Title: A0A8V0WZV8 Abhydrolase domain containing 16A, phospholipase in Gallus gallus

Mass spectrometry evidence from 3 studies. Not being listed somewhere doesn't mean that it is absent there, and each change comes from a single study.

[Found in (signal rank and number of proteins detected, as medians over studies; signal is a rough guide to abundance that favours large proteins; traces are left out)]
liver: no. 1800 of 5300 (1 study)
brain: no. 2600 of 6300 (1 study)
DT40 cells: no. 2800 of 4100 (1 study)